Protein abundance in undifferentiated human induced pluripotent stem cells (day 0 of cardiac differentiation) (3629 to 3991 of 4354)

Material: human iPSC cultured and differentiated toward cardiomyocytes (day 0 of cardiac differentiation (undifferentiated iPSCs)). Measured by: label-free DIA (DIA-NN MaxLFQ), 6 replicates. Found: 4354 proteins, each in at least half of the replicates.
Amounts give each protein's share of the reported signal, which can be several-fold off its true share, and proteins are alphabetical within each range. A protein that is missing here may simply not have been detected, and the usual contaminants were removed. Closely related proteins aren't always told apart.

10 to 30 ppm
ARHGAP8
ARRB1
AUP1
BIN1
C2orf49
C6orf132
CA14
CCZ1B/CCZ1
CETN3
CHST14
CKS2
CLIP2
CMIP
CNPY3
CTSA
DNAAF10
DNAJC21
EEFSEC
EIF2D
FAM234A
FASTKD5
FGFR1
GATB
GOLIM4
GTPBP6
HAGH
HMMR
ILKAP
INF2
INTS10
IRF2BP1
ITPR3
KDM5C
MCAM
MED20
MMAB
MYO9B
NDE1
NEDD4L
NIPSNAP3A
PAK1IP1
PHC1
PIP4P1
POGLUT3
POLA2
POP1
PPP1R10
PTPN14
RAB38
RBM7
RCOR1
RIOK2
RMND5A
SLC25A12
SPR
STEEP1
TAF7
TAOK1
TBC1D23
TCF25
TIMM10
TJAP1
TLE3
TMED3
TNFRSF10B
TOX4
TP53RK
UBP1
UBR2
UQCC3
URB1
WDR45B
ZC3H7A
ZFC3H1

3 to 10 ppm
AAK1
ABCB6
ABHD16A
ABRAXAS2
ACAP2
ACBD6
ACP2
ADAM17
ADSS1
AKAP13
ALKBH5
ANAPC2
ANO10
APBB1
ARAF
ARHGAP12
ASCC2
ATG5
ATXN3
BABAM1
BAK1
BLOC1S1
BOD1L1
BRD8
BRD9
BRMS1
BSDC1
C1GALT1
C1GALT1C1
C3orf38
CA8
CAMSAP3
CAST
CBX2
CCDC86
CCDC97
CD200
CEP55
CHUK
CIT
CLSTN1
CMSS1
COMMD10
COQ8B
CRYM
CTDSPL2
CTNNAL1
CTSB
CTSL
CXorf38
DCX
DHODH
DHRS1
DHRS11
DHX8
DIP2B
DNAAF2
DPH6
DPP9
DYM
DYNC2H1
EIF4ENIF1
EPHB4
ERGIC3
ESRP2
ETHE1
EXD2
EXOC5
FAM117B
FARP1
FARS2
FBXO21
FBXO7
FLT1
FOCAD
FOXO1
FXYD6
GATM
GBE1
GCC2
GGA3
GOLGA5
GOLGA7
GOSR2
GPATCH8
GPC3
GRAMD1A
HARS2
HAUS6
HDHD2
HERC4
HMCES
HPCAL1/NCALD/HPCA
HS1BP3
HSF1
IFI30
IGFBPL1
IGSF8
ING1
ING5
INPP5B
INTS4
INTS9
IQCB1
IQGAP3
IRF2BP2
JPH1
KAT8
KCMF1
KDM2B
KDM3A
KIAA0319L
KIF20B
KIF21A
KIFC1
KSR1
L1CAM
LAGE3
LAMA5
LCLAT1
LENG8
LRRC41
MAN1B1
MAP2K4
MAP2K7
MAP3K7
MAP7D3
MCAT
MCCC1
MCM3AP
MED1
MED14
MED19
MED27
MEPCE
METTL1
METTL9
MGA
MIER1
MME
MMP2
MNAT1
MOSPD2
MPP1
MRPL27
MRPL40
MSTO1
MTMR1
MTMR12
MTMR6
MTPAP
MYD88
MYO1D
N4BP1
NAF1
NAV1
NCAPD3
NCBP3
NCS1
NDUFA7
NEDD1
NKAP
NNT
NRF1
NSMCE3
NTMT1
OBSL1
PALM3
PALS1
PARD3
PARVA
PBK
PCF11
PDCD2
PDZD11
PHACTR4
PHLDB1
PHPT1
PIAS1
PIGT
PIK3R2
PIP5K1A
PLEKHO2
PLXDC2
POGLUT2
POLB
POLE
POLR1E
POLR3B
PPFIA2/PPFIA1
PPIP5K2
PPM1H
PPP4R1
PPP6C
PRC1
PRDM14
PRKD2
PRUNE1
PTPN6
PTPN9
PTPRZ1
PUM2
RAB39B
RAD51AP1
RAF1
RALGAPB
RASAL2
RELCH
RIOK1
RIOX2
RMDN3
RMI2
RNASEH2B
RNGTT
RPP14
RPP38
RUSF1
SCFD2
SDC2
SDE2
SELENOS
SFSWAP
SHKBP1
SHTN1
SIX4
SLC12A9
SLC44A1
SLC44A2
SMC5
SMC6
SMG6
SMG8
SMG9
SNAPIN
SNX15
SORBS1
SORBS3
SPECC1
SPNS1
SRBD1
SRFBP1
STK38L
STX16
SUFU
SUN1
SYF2
SZRD1
TAF6
TBC1D9B
TBPL1
TCEAL8
TCF20
TFB2M
THBS1
TINAGL1
TM7SF2
TMEM41B
TNPO2
TOP3A
TP53BP2
TRAPPC11
TRAPPC12
TRAPPC8
TRIM2
TRMT11
TRPT1
TRUB1
TUBGCP3
TUT1
TXNDC15
UGT8
UXT
VAMP7
VCPIP1
VMP1
VRK2
WASH6P
WASHC3
WNK3
XPO6
XRCC4
ZC3H13
ZMIZ2/ZMIZ1
ZNF217
ZNF219
ZNF318
ZNF787
ZNHIT2
ZWILCH